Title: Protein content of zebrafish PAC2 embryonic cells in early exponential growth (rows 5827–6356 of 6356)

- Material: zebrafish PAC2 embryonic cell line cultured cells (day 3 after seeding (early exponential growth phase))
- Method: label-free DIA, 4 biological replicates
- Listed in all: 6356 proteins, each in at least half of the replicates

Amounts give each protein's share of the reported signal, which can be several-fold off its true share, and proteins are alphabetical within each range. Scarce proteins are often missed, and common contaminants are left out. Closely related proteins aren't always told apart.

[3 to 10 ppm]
A0A8M1Q7T1; A0A8M1RI72; A0A8M2BG98; A0A8M3AHT8; A0A8M3AP85; A0A8M6YT80; A0A8M6YVM4; A0A8M6YXD0; A0A8M6YYW5; A0A8M6Z0N5; A0A8M9P1G5; A0A8M9PLB0.
A0A8M9PLG3; A0A8M9PQJ6; A0A8M9PSP0; A0A8M9Q0B8; A0A8M9QEE6; A0A8N7TEF1; ATP-binding cassette sub-family D member 3b (abcd3b); Protein ABHD13 (abhd13); palmitoyl-protein hydrolase (abhd17ab); Thrombospondin type-1 domain-containing protein 4 (adamtsl4); tRNA-specific adenosine deaminase 1 (adat1); Adenylate cyclase type 2 (adcy2b).
tRNA (carboxymethyluridine(34)-5-O)-methyltransferase (alkbh8); Anaphase-promoting complex subunit 5 (anapc5); Protein angel homolog 2 (angel2); Ankyrin repeat domain-containing protein 11 (ankrd11); Ankyrin repeat domain-containing protein 16 (ankrd16); Anoctamin (ano9a); Anthrax toxin receptor (antxr2a); Arginase (arg2); Rho GTPase-activating protein 29 (arhgap29); Rho GTPase-activating protein 35 (arhgap35b); Rho guanine nucleotide exchange factor (GEF) 12b (arhgef12b); Rho guanine nucleotide exchange factor 2 isoform X1 (arhgef2b).
Arsenite methyltransferase (as3mt); ArfGAP with SH3 domain, ankyrin repeat and PH domain 3 (asap3); Ankyrin repeat and SOCS box protein 3 (asb3); Achaete-scute homolog 1b (ascl1b); Cyclic AMP-dependent transcription factor ATF-7 (atf7b); ATG16 autophagy related 16-like 1 (S. cerevisiae) (atg16l1); Cysteine protease (atg4a); Cysteine protease (atg4c); Autophagy-related protein 9 (atg9a); Serine/threonine-protein kinase ATR (atr); Hexosyltransferase (b3gnt2l); B9 domain-containing protein 1 (b9d1).
HMG box transcription factor BBX (bbx); Protein brambleberry (bmb); Metalloendopeptidase (bmp1a); BLOC-1 related complex subunit 6 (borcs6); Lys-63-specific deubiquitinase (brcc3); Bromodomain-containing protein 1b isoform X1 (brd1b); Bromodomain-containing protein 4 (brd4); BUD13 homolog (bud13); Cell adhesion molecule 1 precursor (cadm1a); Calmodulin-regulated spectrin-associated protein 2a isoform X2 (camsap2a); Soluble calcium-activated nucleotidase 1 (cant1a); Caspase-3 (casp3b).
Cell cycle and apoptosis regulator protein 2 isoform X2 (ccar2); Cerebral cavernous malformations protein 2 homolog (ccm2); Cyclin-A2 (ccna2); Cyclin-H (ccnh); Cell division cycle-associated 7-like protein (cdca7b); DNA replication factor Cdt1 isoform X2 (cdt1); Centromere protein I (cenpi); Chromodomain-helicase-DNA-binding protein 5 isoform X9 (chd5); Chromodomain-helicase-DNA-binding protein 6 isoform X2 (chd6); Cysteine and histidine-rich domain-containing protein 1 (chordc1a); Chloride channel protein (clcn7); Claudin-11b (cldn11b).
CAP-GLY domain-containing linker protein 2 (clip2); Collagen type II, alpha-1b (col2a1b); Collagen alpha-1(VIII) chain (col8a1b); Cryptochrome circadian regulator 4 (cry4); Casein kinase I isoform gamma-1 (csnk1g1); Di-N-acetylchitobiase (ctbs); Catenin delta-2b isoform X6 (ctnnd2b); CWF19-like protein 2 (cwf19l2); Death-associated protein 1 homolog (dap); DDB1 and CUL4-associated factor 8 (dcaf8); Probable ATP-dependent RNA helicase DDX20 (ddx20); Derlin (derl3).
DEAH (Asp-Glu-Ala-His) box polypeptide 34 (dhx34); ATP-dependent DNA/RNA helicase DHX36 (dhx36); DNL-type zinc finger protein (dnlz); Dynamin-binding protein (dnmbp); dolichol kinase (dolk); Dpy-19-like 1, like (dpy19l1l); Dermatan sulfate epimerase (dse); Dual serine/threonine and tyrosine protein kinase (dstyk); E2F transcription factor 4 (e2f4); Elongation factor 2a.1 (eef2a.1); Eukaryotic translation initiation factor 2D (eif2d); Elongator complex protein 4 (elp4).
Elastin microfibril interfacer 1b (emilin1b); Kelch-like protein 25 (enc2); Ectonucleoside triphosphate diphosphohydrolase 1 (entpd1); EGF domain-specific O-linked N-acetylglucosamine transferase (eogt); Ephrin type-B receptor 4b (ephb4b); DNA excision repair protein ERCC-1 (ercc1); Histone-lysine N-methyltransferase EZH2 (ezh2); Family with sequence similarity 151 member B (fam151b); Family with sequence similarity 168 member A (fam168a); Family with sequence similarity 193 member B (fam193b); Protein FAM83H (fam83h); F-box only protein 28 (fbxo28).
F-box only protein 4 isoform X1 (fbxo4); FAD-dependent oxidoreductase domain-containing protein 2 (foxred2); FRAS1-related extracellular matrix 2b (frem2b); Ferritin (fth1b); FYVE and coiled-coil domain-containing protein 1 (fyco1a); Tyrosine-protein kinase fynb (fynb); Gga3 protein (gga3a); Glucuronokinase with putative uridyl pyrophosphorylase (gkup); Glutamine synthetase (glulb); N-acetylglucosamine-6-sulfatase (gnsa); Golgin subfamily A member 5 (golga5); Golgi reassembly-stacking protein 1a isoform X1 (gorasp1a).
G patch domain-containing protein 4 (gpatch4); GPN-loop GTPase 2 (gpn2); Glutamate receptor, metabotropic 6a isoform X1 (grm6a); Haloacid dehalogenase-like hydrolase domain-containing protein 2 (hdhd2); Probable E3 ubiquitin-protein ligase HECTD4 isoform X2 (hectd4); E3 ubiquitin-protein ligase HERC2 (herc2); HECT and RLD domain-containing E3 ubiquitin protein ligase 3 (herc3); 3-hydroxy-3-methylglutaryl coenzyme A reductase (hmgcra); Homer protein homolog 1 (homer1b); Zgc:123240 (hps1); Heparanase (hpse); 17-beta-hydroxysteroid dehydrogenase 14 (hsd17b14).
Heat shock factor protein 1 isoform X1 (hsf1); Intermediate filament family orphan 2 isoform X1 (iffo2a); Intraflagellar transport protein 140 homolog isoform X1 (ift140); phosphoinositide 5-phosphatase (inpp5b); Phosphatidylinositol 3,4,5-trisphosphate 5-phosphatase 2A (inppl1a); Tyrosine-protein kinase receptor (insra); Integrator complex subunit 7 (ints7); Importin-8 (ipo8); Inter-alpha-trypsin inhibitor heavy chain H6 (itih6); non-specific serine/threonine protein kinase (kalrna); KN motif and ankyrin repeat domain-containing protein 1b isoform X1 (kank1b); KAT8 regulatory NSL complex subunit 2 (kansl2).
Histone acetyltransferase KAT2A (kat2a); Katanin p60 ATPase-containing subunit A-like 1 (katnal1); BTB/POZ domain-containing protein KCTD2 (kctd2); Dyslexia-associated protein KIAA0319-like protein homolog isoform X2 (kiaa0319l); Microtubule-associated tyrosine carboxypeptidase isoform X1 (kiaa0895l); Kinesin-like protein KIF3B (kif3b); Importin subunit alpha (kpna1); Ragulator complex protein LAMTOR2 (lamtor2); Ragulator complex protein LAMTOR5 (lamtor5); Low density lipoprotein receptor adapter protein 1a isoform X1 (ldlrap1a); Protein lin-28 homolog A (lin28a); Protein lin-54 homolog (lin54).
Protein lin-7 homolog (lin7c); Lipase member H (liph); Endoplasmic reticulum junction formation protein lunapark-A (lnpka); Uncharacterized protein isoform X1 (LOC100330744); E3 ubiquitin-protein ligase pellino homolog 2 (LOC100334245); SIN3-HDAC complex-associated factor,-like (LOC108179061); Leucine-rich repeat transmembrane neuronal protein 4 (LOC563710); Lysophosphatidic acid receptor 5b (lpar5b); Lysophospholipid acyltransferase 5 (lpcat3); Leucine-rich melanocyte differentiation-associated protein (lrmda); Lumican (lum); M-AAA protease-interacting protein 1, mitochondrial (maip1).
Mannosidase beta-like (manbal); Mitogen-activated protein kinase kinase kinase 4 (map3k4); Mitogen-activated protein kinase 14B (mapk14b); Myristoylated alanine-rich C-kinase substrate (marcksb); Colorectal mutant cancer protein isoform X1 (mcc); Microspherule protein 1 (mcrs1); Myocyte enhancer factor 2D MEF2D (mef2d); Menin (men1); RNA-binding E3 ubiquitin-protein ligase MEX3C (mex3c); E3 ubiquitin-protein ligase MIB2 (mib2); [F-actin]-monooxygenase mical1 (mical1); MIF4G domain-containing protein A (mif4gda).
Methylmalonic aciduria type A protein, mitochondrial (mmaa); Cyanocobalamin reductase / alkylcobalamin dealkylase (mmachc); Vacuolar fusion protein MON1 homolog (mon1bb); M-phase phosphoprotein 8 (mphosph8); Myotubularin (mtm1); Phosphatidylinositol-3,5-bisphosphate 3-phosphatase MTMR8 (mtmr8); Protein MTO1 homolog, mitochondrial isoform X3 (mto1); Unconventional myosin-Va isoform X2 (myo5ab); Alpha-N-acetylglucosaminidase (naglu); N-ethylmaleimide-sensitive factor attachment protein, alpha a (napaa); Condensin-2 complex subunit G2 (ncapg2); Kinetochore protein NDC80 homolog (ndc80).
Nectin-3-like protein (nectin3); Negative elongation factor E (nelfe); Nuclear factor NF-kappa-B p105 subunit isoform X1 (nfkb1); Ephexin-1 isoform X1 (ngef); NHS-like protein 1 isoform X9 (nhsl1a); Acyl-coenzyme A diphosphatase NUDT19 (nudt19); Nuclear protein 1b (nupr1b); UPF0729 protein C18orf32 homolog (P0C8Y2); MAGUK p55 subfamily member 6b (pals2b); PAN2-PAN3 deadenylation complex catalytic subunit PAN2 (pan2); Pericentriolar material 1 protein (pcm1); Protein-L-isoaspartate O-methyltransferase domain-containing protein 2 (pcmtd2b).
choline-phosphate cytidylyltransferase (pcyt1ba); Programmed cell death 2 (pdcd2); Phosphodiesterase (pde4ba); 3-phosphoinositide-dependent protein kinase 1 (pdpk1b); 6-phosphofructo-2-kinase/fructose-2, 6-bisphosphatase 4b isoform 1 (pfkfb4b); PHD finger protein 21Ab (phf21ab); Phosphorylase b kinase regulatory subunit (phka1a); 5-phosphohydroxy-L-lysine phospho-lyase (phykpl); GPI alpha-1,2-mannosyltransferase 3 (pigb); 1-phosphatidylinositol 3-phosphate 5-kinase (pikfyve); Phosphatidylinositol-4,5-bisphosphate 4-phosphatase (pip4p2); Proteolipid protein 2 (plp2b).
Phospholipid phosphatase 1 (plpp1b); Plexin domain containing 2 (plxdc2b); PNKD metallo-beta-lactamase domain-containing (pnkd); DNA polymerase eta (polh); DNA-directed RNA polymerase III subunit RPC4 (polr3d); Protein O-mannose kinase (pomk); Protein phosphatase 2, regulatory subunit B'', alpha (ppp2r3a); Lysosomal Pro-X carboxypeptidase (prcp); Protein kinase C binding protein 1, like isoform X1 (prkcbp1l); Protein kinase C (prkcea); DNA-dependent protein kinase catalytic subunit (prkdc); Serine/threonine-protein kinase PRP4 homolog (prpf4ba).
protein-tyrosine-phosphatase (ptpn3); Tyrosine-protein phosphatase non-receptor type 9 (ptpn9a); Pygopus homolog 2 (Drosophila) (pygo2); Q7ZW18; Ral GTPase-activating protein subunit alpha-1 isoform X11 (ralgapa1); Ras-related protein Rap-1b (rap1aa); Ras GTPase-activating protein 1 (rasa1b); RB1-inducible coiled-coil protein 1 (rb1cc1); RNA binding protein fox-1 homolog 1 (rbfox1); RNA-binding protein 27 isoform X5 (rbm27); RNA-binding protein 42 (rbm42); RING finger and CHY zinc finger domain-containing protein 1 (rchy1).
ATP-dependent DNA helicase (recql); Arginine-glutamic acid dipeptide repeats protein (rerea); Family with sequence similarity 101, member A (rflna); DNA-binding protein RFX2 (rfx2); E3 ubiquitin-protein ligase RNF114 (rnf114); E3 ubiquitin-protein ligase RNF123 (rnf123); Ribosomal protein S6 kinase a, polypeptide 1 (rps6ka1); Ribosomal protein S6 kinase (rps6kb1a); Sorting and assembly machinery component 50 homolog B (samm50b); S-adenosylmethionine sensor upstream of mTORC1 (samtor); Histone deacetylase complex subunit SAP130b (sap130b); Sterol regulatory element-binding protein cleavage-activating protein (scap).
Thioredoxin reductase-like selenoprotein T1a (selenot1a); Sema domain, transmembrane domain (TM), and cytoplasmic domain, (Semaphorin) 6C isoform X6 (sema6cb); Msx2-interacting protein (si:ch1073-335m2.2); Si:ch211-191i18.4 (si:ch211-191i18.4); Si:ch211-214j8.12 (si:ch211-214j8.12); Si:ch211-262h13.3 (si:ch211-262h13.3); Si:ch211-91p5.3 (si:ch211-91p5.3); SLAM family member 5 (si:ch73-27e22.1); Alpha-1,6-mannosyl-glycoprotein 2-beta-N-acetylglucosaminyltransferase (si:ch73-91k6.2); Glutaredoxin-like protein (si:dkey-184a18.5); arylamine N-acetyltransferase (si:dkey-78a14.4); Si:dkey-98f17.5 (si:dkey-98f17.5).
Mitochondrial outer membrane protein SLC25A46 (slc25a46); Choline transporter-like protein 2 (slc44a2); Sorting nexin (snx33); Sp1 transcription factor (sp1); Spatacsin isoform 1 (spg11); Splicing regulatory glutamine/lysine-rich protein 1 (srek1); StAR-related lipid transfer protein 3 (stard3); Wu:fj77h11 (stradb); Syntaxin 5A, like (stx5al); Transport and Golgi organization protein 6 homolog isoform X1 (tango6); Thromboxane-A synthase (tbxas1); Transcription factor 12 (tcf12).
Transcription elongation factor, mitochondrial (tefm); Telomerase protein component 1 (tep1); Tight junction-associated protein 1 isoform X1 (tjap1); Toll-like receptor 3 (tlr3); Transmembrane and ubiquitin-like domain-containing protein 1 (tmub1); non-specific serine/threonine protein kinase (tnika); Torsin (tor1); Thymocyte selection-associated high mobility group box (tox); Voltage-dependent calcium channel protein TPC1 (tpcn1); EKC/KEOPS complex subunit TPRKB (tprkb); Protein-tyrosine sulfotransferase (tpst1l); E3 ubiquitin-protein ligase TRAF7 (traf7).
TSC complex subunit 1b (tsc1b); RING-type E3 ubiquitin transferase (ttc3); Tetratricopeptide repeat protein 38 (ttc38); Alpha-tocopherol transfer protein-like (ttpal); RNA uridylyltransferase (tut4); Thioredoxin domain-containing 16 (txndc16); Ubiquitin-associated protein 1 (ubap1); Upstream binding transcription factor, like isoform X5 (ubtfl); Unc-51-like kinase 4 (ulk4); Ubiquitin carboxyl-terminal hydrolase 32 (usp32); Vang-like protein 2 (vangl2); Intermembrane lipid transfer protein VPS13D isoform X2 (vps13d).
Vitellogenin 1 (vtg1); WASH complex subunit 3 (washc3); WW domain-binding protein 2 (wbp2); WD repeat domain 47a (wdr47a); Uncharacterized protein KIAA1143 homolog (wu:fa20b03); XIAP-associated factor 1 (xaf1); RNA helicase (ythdc2); Zinc finger BED domain-containing protein 4 (zbed4); Zinc finger CCCH-type containing 7Ba (zc3h7ba); Putative palmitoyltransferase ZDHHC13 (zdhhc13); Palmitoyltransferase ZDHHC15B (zdhhc15b); Palmitoyltransferase ZDHHC7 (zdhhc7).
mRNA decay activator protein ZFP36 (zfp36l1b); GTPase IMAP family member 8 (zgc:165583); Uncharacterized protein isoform X3 (zgc:77486); Novel protein similar to human KIAA1281 and KIAA0295 proteins (znf609b).

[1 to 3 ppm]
A0A8M2BHM0; A0A8M3AIV4; A0A8M3AX02; A0A8M6Z0K9; A0A8M6Z1I2; A0A8M6Z206; A0A8M6Z3C7; A0A8M6Z870; A0A8M9PCL1; A0A8M9PEG3; A0A8M9PY25; A0A8M9Q2V0; A0A8M9Q967; A0A8M9QAK0; A0A8M9QGB2; Arf-GAP with coiled-coil, ANK repeat and PH domain-containing protein (acap2b); Acylphosphatase (acyp2); AarF domain-containing kinase 2 (adck2); Actin filament-associated protein 1 (afap1); tRNA endonuclease ANKZF1 (ankzf1); Rho guanine nucleotide exchange factor 18a isoform X1 (arhgef18a); Rho guanine nucleotide exchange factor (GEF) 40 (arhgef40); AT-rich interactive domain 1B (SWI1-like) (arid1b).
Phospholipid-transporting ATPase (atp8b5a); Bromodomain-containing 7 (brd7); Cytosolic arginine sensor for mTORC1 subunit 2 (castor2); Copper chaperone for superoxide dismutase (ccs); Tetraspanin (cd9r); cyclin-dependent kinase (cdk17); dual-specificity kinase (clk4b); Ubiquinone biosynthesis protein COQ4 homolog, mitochondrial (coq4); CREB-regulated transcription coactivator 3 isoform X1 (crtc3); RNA polymerase II subunit A C-terminal domain phosphatase (ctdp1); Cytohesin 1a (cyth3b); Disabled homolog 2-interacting protein isoform X2 (dab2ipa); Dephospho-CoA kinase domain-containing protein (dcakd); DENN domain-containing protein 11 (dennd11); Protein dopey-1 isoform X3 (dop1a); Protein DOP1B (dop1b); Desmoplakin-B (dspb); E3 ubiquitin-protein ligase (dtx3lb.2); Ethylmalonyl-CoA decarboxylase (echdc1); Erythroid differentiation regulatory factor 1 (edrf1); Enhancer of polycomb homolog (epc1a); Epidermal growth factor receptor kinase substrate 8-like protein 1a isoform X3 (eps8l1a); [histone H3]-lysine(27) N-trimethyltransferase (ezh1).
Protein FAM171A1 isoform X1 (fam171a1); F-box/LRR-repeat protein 2 (fbxl2); F-box/LRR-repeat protein 2 isoform X1 (fbxl9); F-box only protein 21 (fbxo21); Formin-like protein 3 (fmnl3); Flavin-containing monooxygenase (fmo5); Fibronectin (fn1b); Forkhead box O4 (foxo4); Galactose-3-O-sulfotransferase 2 (gal3st2); Glycerophosphodiester phosphodiesterase domain-containing 1 (gdpd1); G patch domain-containing 1 (gpatch1); Glypican-6a isoform X1 (gpc6a); HAUS augmin-like complex subunit 6 (haus6); Proheparin-binding EGF-like growth factor (hbegfa); Heterogeneous nuclear ribonucleoprotein H3 (2H9) (hnrnph3); Homeobox protein Hox-B6a (hoxb6a); 4-hydroxyphenylpyruvate dioxygenase (hpdb); Tyrosine-protein kinase receptor (igf1rb); Histone acetyltransferase (kat6a); Lysocardiolipin acyltransferase 1 (lclat1); Lengsin (lgsn); Protein rapunzel-like (LOC100330084); G2/M phase-specific E3 ubiquitin-protein ligase isoform X1 (LOC100536045).
Interferon-induced protein 44-like (LOC100538089); Membrane-associated guanylate kinase, WW and PDZ domain-containing protein 3 (magi3a); Methyl-CpG binding domain protein 3 (mbd3a); Mediator of DNA damage checkpoint protein 1 (mdc1); protein-histidine N-methyltransferase (mettl18); Ubiquitin carboxyl-terminal hydrolase MINDY-1 (mindy1); Mis18-binding protein 1 isoform X2 (mis18bp1); 72 kDa type IV collagenase (mmp2); Metallophosphoesterase MPPED2 (mpped2); phosphatidylinositol-3,5-bisphosphate 3-phosphatase (mtmr4); Nibrin (nbn); Prolyl 3-hydroxylase OGFOD1 (ogfod1); Hypothetical LOC559344 (ogfod3); Endoplasmic reticulum lectin (os9); ASIP (pard3ab); Poly [ADP-ribose] polymerase (parp14rs1); Cadherin-related neuronal receptor variable 6 (pcdh2ab6); Phosphodiesterase (pde10a); Phagosome assembly factor 1 isoform X1 (phaf1); PHD finger protein 10 (phf10); PHD finger protein 11 isoform X2 (phf11); Phosphorylase b kinase regulatory subunit (phkb); Protein kinase-like domain-containing (pkdc).
Homeobox protein PKNOX1 (pknox1.2); Plakophilin 3b (pkp3b); Phospholipase B-like (plbd1a); Phosphoinositide phospholipase C (plcd3b); Polyisoprenoid diphosphate/phosphate phosphohydrolase PLPP6 (plpp6); Protein phosphatase PTC7 homolog (pptc7); Protein phosphatase (pptc7b); Phosphatidylinositol 3,4,5-trisphosphate-dependent Rac exchanger 1 protein isoform X1 (prex1); Proline-rich 12a (prr12a); Prosaposin (psap); Proteasome subunit beta (psmb10); RanBP-type and C3HC4-type zinc finger-containing protein 1 (rbck1); RCC1-like G exchanging factor-like protein (rcc1l); Reversion-inducing cysteine-rich protein with Kazal motifs (reck); Rho-related GTP-binding protein RhoG (rhogd); Receptor-interacting serine/threonine-protein kinase 2 (ripk2); E3 ubiquitin-protein ligase NRDP1 (rnf41); Scavenger receptor class B member 1 (scarb1); Protein Shroom4 isoform X3 (shroom4); Si:ch211-225b11.4 (si:ch211-225b11.4); Myosin phosphatase Rho-interacting protein isoform X1 (si:ch73-103b11.2); Glycine N-acyltransferase-like protein (si:ch73-106k19.2); Occludin (si:ch73-61d6.3).
NACHT, LRR and PYD domains-containing protein 3 isoform X1 (si:dkey-121n8.7); Ras-related protein Rab-35 (si:dkey-16l2.16); Solute carrier family 25 member 47-B (slc25a47b); SLIT and NTRK-like family, member 6 (slitrk6); Chromodomain-helicase-DNA-binding protein 5 isoform X2 (sp100.2); Protein spinster homolog 1 (spns1); Alpha-N-acetylgalactosaminide alpha-2,6-sialyltransferase 5 (st6galnac5a); Cohesin subunit SA (stag1a); Cohesin subunit SA (stag2a); Syntaxin-8 (stx8); Sulfotransferase (sult3st1); Transforming growth factor beta regulator 1 (tbrg1); Transcription factor 7-like 1-A (tcf7l1a); Tudor domain-containing protein 7B (tdrd7b); Tfe3a protein (tfe3a); Tenascin C (tncb); non-specific serine/threonine protein kinase (tnikb); Torsin-4A (tor4a); Tetratricopeptide repeat protein 17 (ttc17); Gamma-tubulin complex component (tubgcp5); tRNA wybutosine-synthesizing protein 5 (tyw5); E3 ubiquitin-protein ligase ubr3 (ubr3); UDP-glucuronosyltransferase (ugt5f1).
Unhealthy ribosome biogenesis protein 2 homolog (urb2); Ubiquitin-specific peptidase 38 (usp38); Vezatin (vezt); Uncharacterized protein LOC327401 (wu:fi06b05); Protein hinderin isoform X5 (wu:fi32h08); RNA ligase 1 (zgc:103499); Uncharacterized protein C5orf34 homolog (zgc:153352); UPF0669 protein C6orf120 homolog (zgc:77929).

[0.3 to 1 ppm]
Aldehyde oxidase 6 (aox6); ADP-ribosylation factor-like protein 2-binding protein (arl2bp); Armadillo repeat-containing protein 8 (armc8); Ash1 (absent, small, or homeotic)-like (Drosophila) (ash1l); BCL2-like 10 (bcl2l10); Bloodthirsty-related gene family, member 31 (btr31); Probable cysteine--tRNA ligase, mitochondrial (cars2); Phosphatidate cytidylyltransferase (cds1); Centrosomal protein 350 (cep350); DALR anticodon-binding domain-containing protein 3 (dalrd3); Tyrosine-protein kinase fyna (fyna); Eukaryotic peptide chain release factor GTP-binding subunit ERF3A (gspt1); [histone H3]-trimethyl-L-lysine(9) demethylase (kdm4ab); LIM domain 7b (lmo7b); Latent-transforming growth factor beta-binding protein 1 (ltbp1); Mitogen-activated protein kinase kinase kinase 2 (map3k2); Matrix metalloproteinase-14 (mmp14b); Metaxin-3 (mtx3); 5'-nucleotidase domain-containing protein 1 (nt5dc1); 8-oxo-dGDP phosphatase NUDT18 (nudt18); Phosphodiesterase (pde4d); GPI inositol-deacylase (pgap1); Hepatocellular carcinoma-related putative tumor suppressor LPTS (pinx1); Patatin-like phospholipase domain containing 7a (pnpla7a); RAF proto-oncogene serine/threonine-protein kinase (raf1a); RAF proto-oncogene serine/threonine-protein kinase (raf1b); RCC1 and BTB domain-containing protein 1 isoform X1 (rcbtb1); Ribonuclease P 40 subunit like (rpp40).
SEC14-like 1 (S. cerevisiae) (sec14l1); Si:ch1073-281m9.1 (si:ch1073-281m9.1); Cytospin-A (si:ch211-195o20.7); Si:dkeyp-104h9.5 (si:dkeyp-104h9.5); Solute carrier family 23 member 2 (slc23a2); Sorting nexin-8a (snx8a); SOUL4 (soul4); Transmembrane anterior posterior transformation protein 1 homolog (tapt1); TBC1 domain family member 4 (tbc1d1); TBC1 domain family member 25 (tbc1d25); Testis-expressed protein 2 (tex2); rRNA adenine N(6)-methyltransferase (tfb2m); UDP-glucuronosyltransferase (ugt1b4); Vav 2 guanine nucleotide exchange factor (vav2); Tryptophan--tRNA ligase, mitochondrial (wars2).

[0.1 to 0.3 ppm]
Ankyrin repeat domain 49 (ankrd49); Coiled-coil domain-containing 90B (ccdc90b); Centromere-associated protein E (cenpe); Centromere protein O (cenpo); creatine kinase (ckma); Chloride channel protein (clcn4); Cytoplasmic polyadenylation element-binding protein 4b (cpeb4b); Bifunctional heparan sulfate N-deacetylase/N-sulfotransferase 1 (ndst1b); Phosphoinositide phospholipase C (plce1); Solute carrier family 36 member 4 (slc36a4); tRNA (uracil-O(2)-)-methyltransferase (trmt44).

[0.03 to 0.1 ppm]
Acetylcholinesterase (ache); Mesoderm-specific transcript (mest); Plasma retinol-binding protein II (rbp4); Uncharacterized protein si:dkey-171c9.3 (si:dkey-171c9.3); protein-serine/threonine phosphatase (ssh2a).

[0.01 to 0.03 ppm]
DNA polymerase lambda (poll); Sorting nexin (snx18b).

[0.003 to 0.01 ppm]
Actin-binding LIM protein 1a isoform X5 (ablim1a); Sulfotransferase (chst2a); N(6)-adenosine-methyltransferase non-catalytic subunit METTL14 (mettl14); SUMO peptidase family member, NEDD8-specific (senp8).

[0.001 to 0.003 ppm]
Dedicator of cytokinesis protein 8 isoform X2 (dock8); Phosphatidylinositol 4-phosphate 5-kinase type-1 alpha isoform X1 (pip5k1ab).

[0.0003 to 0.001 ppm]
GTP-binding elongation factor GUF1 (guf1).